# Perchloric acid-soluble blood plasma proteins from people with HIV [1-207 of 415]

Blood plasma from people living with HIV, some with HIV-associated neurocognitive disorder and some cognitively normal, was diluted and treated with perchloric acid. This precipitates most of the abundant plasma proteins. The acid-soluble supernatant was desalted, digested with trypsin and measured by label-free data-independent acquisition. Because of this step, the proteins measured are those that stay soluble in acid, not a faithful copy of whole plasma.

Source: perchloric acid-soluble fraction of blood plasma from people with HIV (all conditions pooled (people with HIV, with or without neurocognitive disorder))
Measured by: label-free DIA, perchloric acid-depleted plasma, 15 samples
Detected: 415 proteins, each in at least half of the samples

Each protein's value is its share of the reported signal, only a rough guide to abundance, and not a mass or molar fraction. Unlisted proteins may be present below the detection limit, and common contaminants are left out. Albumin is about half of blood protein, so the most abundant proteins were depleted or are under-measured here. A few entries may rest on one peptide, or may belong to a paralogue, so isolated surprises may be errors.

rank	gene	description	amount (%)
1	ORM2	Alpha-1-acid glycoprotein 2	21
2	SERPINA3	Alpha-1-antichymotrypsin	7.1
3	ORM1	Alpha-1-acid glycoprotein 1	6.3
4	HPX	Hemopexin	6
5	APOA2	Apolipoprotein A-II	4.7
6	APOH	Beta-2-glycoprotein 1	3.6
7	ALB	Albumin	3.4
8	SERPINA1	Alpha-1-antitrypsin	3.2
9	SERPING1	Plasma protease C1 inhibitor	2.6
10	HPR	Haptoglobin-related protein	2.4
11	TTR	Transthyretin	2.4
12	APOA1	Apolipoprotein A-I	2.3
13	IGHG1	Immunoglobulin heavy constant gamma 1	2.3
14	HP	Haptoglobin	1.9
15	KNG1	Kininogen-1	1.7
16	AMBP	Protein AMBP	1.7
17	APOC3	Apolipoprotein C-III	1.5
18	SERPINA6	Corticosteroid-binding globulin	1.3
19	IGHA2	Immunoglobulin heavy constant alpha 2	1.3
20	PPBP	Platelet basic protein	1.2
21	IGLC2/IGLC3	Immunoglobulin lambda constant 2	1.2
22	SELENOP	Selenoprotein P	1
23	IGKC	Immunoglobulin kappa constant	0.91
24	P0DOX8	Immunoglobulin lambda-1 light chain	0.83
25	SERPINC1	Antithrombin-III	0.83
26	IGHA1	Immunoglobulin heavy constant alpha 1	0.83
27	CD44	CD44 antigen	0.73
28	FGA	Fibrinogen alpha chain	0.72
29	IGHG3	Immunoglobulin heavy constant gamma 3	0.69
30	C4A	Complement C4-A	0.64
31	PTGDS	Prostaglandin-H2 D-isomerase	0.6
32	SELL	L-selectin	0.58
33	APOD	Apolipoprotein D	0.57
34	CLU	Clusterin	0.52
35	C3	Complement C3	0.42
36	FCGR3A	Low affinity immunoglobulin gamma Fc region receptor III-A	0.39
37	ATRN	Attractin	0.32
38	AHSG	Alpha-2-HS-glycoprotein	0.31
39	HBB	Hemoglobin subunit beta	0.28
40	HRG	Histidine-rich glycoprotein	0.27
41	SERPINA7	Thyroxine-binding globulin	0.26
42	LAMP2	Lysosome-associated membrane glycoprotein 2	0.24
43	PRG4	Proteoglycan 4	0.22
44	ICAM2	Intercellular adhesion molecule 2	0.2
45	LRG1	Leucine-rich alpha-2-glycoprotein	0.2
46	TF	Serotransferrin	0.19
47	PF4/PF4V1	Platelet factor 4	0.19
48	FGG	Fibrinogen gamma chain	0.19
49	VTN	Vitronectin	0.18
50	LCN2	Neutrophil gelatinase-associated lipocalin	0.18
51	A2M	Alpha-2-macroglobulin	0.18
52	FGB	Fibrinogen beta chain	0.15
53	UBB/UBC/RPS27A/…	Polyubiquitin-B	0.14
54	APOC1	Apolipoprotein C-I	0.13
55	IGKV3D-7/IGKV3-15	Immunoglobulin kappa variable 3D-7	0.13
56	IGHM	Immunoglobulin heavy constant mu	0.13
57	CTTN	Src substrate cortactin	0.12
58	MMRN2	Multimerin-2	0.12
59	FCGR3B	Low affinity immunoglobulin gamma Fc region receptor III-B	0.11
60	IGF2	Insulin-like growth factor 2	0.11
61	SANBR	SANT and BTB domain regulator of class switch recombination	0.11
62	APOC2	Apolipoprotein C-II	0.11
63	IGHG2	Immunoglobulin heavy constant gamma 2	0.11
64	P0DOX7	Immunoglobulin kappa light chain	0.11
65	IGKV3D-11/IGKV3-11	Immunoglobulin kappa variable 3D-11	0.1
66	SERPINF2	Alpha-2-antiplasmin	0.1
67	SERPINA4	Kallistatin	0.1
68	SAA4	Serum amyloid A-4 protein	0.098
69	BCHE	Cholinesterase	0.097
70	AZGP1	Zinc-alpha-2-glycoprotein	0.091
71	IGKV4-1	Immunoglobulin kappa variable 4-1	0.09
72	IGFBP3	Insulin-like growth factor-binding protein 3	0.089
73	GC	Vitamin D-binding protein	0.089
74	HBA1	Hemoglobin subunit alpha	0.084
75	LOX	Protein-lysine 6-oxidase	0.081
76	IGKV3-20	Immunoglobulin kappa variable 3-20	0.08
77	AFM	Afamin	0.075
78	PTPRJ	Receptor-type tyrosine-protein phosphatase eta	0.071
79	MMRN1	Multimerin-1	0.067
80	IGLV3-10/IGLV3-1	Immunoglobulin lambda variable 3-10	0.064
81	P0DOX2	Immunoglobulin alpha-2 heavy chain	0.064
82	ICAM1	Intercellular adhesion molecule 1	0.057
83	CSF1R	Macrophage colony-stimulating factor 1 receptor	0.057
84	CFI	Complement factor I	0.056
85	IGLV1-51	Immunoglobulin lambda variable 1-51	0.055
86	PVR	Poliovirus receptor	0.052
87	IGKV1D-33/IGKV1-33	Immunoglobulin kappa variable 1D-33	0.052
88	FGFR1	Fibroblast growth factor receptor 1	0.051
89	CFB	Complement factor B	0.049
90	KIAA1671	Uncharacterized protein KIAA1671	0.047
91	BRD10	Uncharacterized bromodomain-containing protein 10	0.046
92	RNASE2	Non-secretory ribonuclease	0.045
93	KIAA2012	Uncharacterized protein KIAA2012	0.044
94	TXN	Thioredoxin	0.044
95	CP	Ceruloplasmin	0.043
96	APOA4	Apolipoprotein A-IV	0.042
97	LUM	Lumican	0.04
98	TMSB4X	Thymosin beta-4	0.04
99	ZYX	Zyxin	0.04
100	KIAA1958	Uncharacterized protein KIAA1958	0.04
101	CCL14	C-C motif chemokine 14	0.038
102	ICOSLG	ICOS ligand	0.038
103	ACSL4/POTEKP	Long-chain-fatty-acid--CoA ligase 4	0.038
104	A1BG	Alpha-1B-glycoprotein	0.038
105	SPARCL1	SPARC-like protein 1	0.038
106	SPP1	Osteopontin	0.037
107	PIK3IP1	Phosphoinositide-3-kinase-interacting protein 1	0.037
108	SERPINA5	Plasma serine protease inhibitor	0.035
109	FETUB	Fetuin-B	0.035
110	IGLV8-61	Immunoglobulin lambda variable 8-61	0.035
111	CFH	Complement factor H	0.034
112	BASP1	Brain acid soluble protein 1	0.033
113	CD59	CD59 glycoprotein	0.032
114	GP1BA	Platelet glycoprotein Ib alpha chain	0.03
115	APOE	Apolipoprotein E	0.03
116	CHL1	Neural cell adhesion molecule L1-like protein	0.029
117	IGLV1-47	Immunoglobulin lambda variable 1-47	0.029
118	AGT	Angiotensinogen	0.029
119	ADGRG6	Adhesion G-protein coupled receptor G6	0.028
120	LAMP1	Lysosome-associated membrane glycoprotein 1	0.028
121	CFHR1	Complement factor H-related protein 1	0.027
122	IGLV2-8	Immunoglobulin lambda variable 2-8	0.027
123	FLNC	Filamin-C	0.027
124	SRGN	Serglycin	0.026
125	TUBA1B/TUBA1A/TUBA1C	Tubulin alpha-1B chain	0.026
126	LYVE1	Lymphatic vessel endothelial hyaluronic acid receptor 1	0.026
127	SERPIND1	Heparin cofactor 2	0.026
128	ITIH4	Inter-alpha-trypsin inhibitor heavy chain H4	0.025
129	SH3BGRL	Adapter SH3BGRL	0.024
130	CCDC126	Coiled-coil domain-containing protein 126	0.024
131	IGLV3-21	Immunoglobulin lambda variable 3-21	0.024
132	PRH1	Salivary acidic proline-rich phosphoprotein 1/2	0.024
133	C1RL	Complement C1r subcomponent-like protein	0.024
134	RBP4	Retinol-binding protein 4	0.024
135	CDH13	Cadherin-13	0.024
136	FABP5	Fatty acid-binding protein 5	0.024
137	LSAMP	Limbic system-associated membrane protein	0.023
138	IGHV5-51	Immunoglobulin heavy variable 5-51	0.023
139	PROCR	Endothelial protein C receptor	0.023
140	OSCAR	Osteoclast-associated immunoglobulin-like receptor	0.022
141	PCOLCE	Procollagen C-endopeptidase enhancer 1	0.022
142	IGKV2D-29	Immunoglobulin kappa variable 2D-29	0.021
143	HEG1	Protein HEG homolog 1	0.021
144	CADM1	Cell adhesion molecule 1	0.021
145	IGKV1-12/IGKV1D-12	Immunoglobulin kappa variable 1-12	0.021
146	IGHV3-21/IGHV3-43/IGHV3-20/…	Immunoglobulin heavy variable 3-21	0.021
147	JCHAIN	Immunoglobulin J chain	0.02
148	CPN2	Carboxypeptidase N subunit 2	0.02
149	CUTA	Protein CutA	0.02
150	APCS	Serum amyloid P-component	0.02
151	RNASE6	Ribonuclease K6	0.02
152	SPINK5	Serine protease inhibitor Kazal-type 5	0.02
153	KIT	Mast/stem cell growth factor receptor Kit	0.02
154	SCGB1A1	Uteroglobin	0.02
155	NEGR1	Neuronal growth regulator 1	0.019
156	MMP14	Matrix metalloproteinase-14	0.019
157	K6	Protein K6	0.018
158	TLN1	Talin-1	0.018
159	PLG	Plasminogen	0.018
160	SH3GL3	Endophilin-A3	0.018
161	TUBA4A	Tubulin alpha-4A chain	0.018
162	GOLM1	Golgi membrane protein 1	0.017
163	CAVIN2	Caveolae-associated protein 2	0.017
164	NRGN	Neurogranin	0.017
165	IL1RAP	Interleukin-1 receptor accessory protein	0.017
166	CSF1	Macrophage colony-stimulating factor 1	0.016
167	ERN1	Serine/threonine-protein kinase/endoribonuclease IRE1	0.016
168	COL3A1	Collagen alpha-1(III) chain	0.015
169	GUCA2A	Guanylin	0.015
170	PON1	Serum paraoxonase/arylesterase 1	0.015
171	ITIH2	Inter-alpha-trypsin inhibitor heavy chain H2	0.014
172	PLXDC2	Plexin domain-containing protein 2	0.014
173	S100A9	Protein S100-A9	0.014
174	TTN	Titin	0.014
175	SNCA	Alpha-synuclein	0.014
176	REG1A	Lithostathine-1-alpha	0.014
177	PLTP	Phospholipid transfer protein	0.014
178	C2	Complement C2	0.014
179	C1QC	Complement C1q subcomponent subunit C	0.014
180	ICAM3	Intercellular adhesion molecule 3	0.013
181	COL4A2	Collagen alpha-2(IV) chain	0.013
182	ESAM	Endothelial cell-selective adhesion molecule	0.013
183	F5	Coagulation factor V	0.013
184	SULF2	Extracellular sulfatase Sulf-2	0.013
185	SH3BGRL3	SH3 domain-binding glutamic acid-rich-like protein 3	0.013
186	PRAP1	Proline-rich acidic protein 1	0.013
187	SDC4	Syndecan-4	0.013
188	MANF	Mesencephalic astrocyte-derived neurotrophic factor	0.012
189	IGHV3-53	Immunoglobulin heavy variable 3-53	0.012
190	S100A8	Protein S100-A8	0.012
191	C9	Complement component C9	0.012
192	CD58	Lymphocyte function-associated antigen 3	0.012
193	CST6	Cystatin-M	0.011
194	LGALS3BP	Galectin-3-binding protein	0.011
195	IGLV1-40	Immunoglobulin lambda variable 1-40	0.011
196	COL6A3	Collagen alpha-3(VI) chain	0.011
197	IGKV2-24	Immunoglobulin kappa variable 2-24	0.011
198	TGFBR2	TGF-beta receptor type-2	0.01
199	MBL2	Mannose-binding protein C	0.01
200	NECTIN1	Nectin-1	0.01
201	SDF4	45 kDa calcium-binding protein	0.01
202	SAA1	Serum amyloid A-1 protein	0.01
203	FN1	Fibronectin	0.0099
204	BIN2	Bridging integrator 2	0.0099
205	IGKV1-5	Immunoglobulin kappa variable 1-5	0.0098
206	SDC1	Syndecan-1	0.0096
207	IGLV2-23	Immunoglobulin lambda variable 2-23	0.0096

Heavily glycosylated acute-phase proteins lead the list: alpha-1-acid glycoproteins 1 and 2, alpha-1-antichymotrypsin and hemopexin, with apolipoprotein A-II close behind. These proteins are known to resist acid precipitation. Albumin, immunoglobulins and fibrinogen rank much lower than their plasma concentrations would suggest, so the order reflects solubility in acid as well as abundance in blood.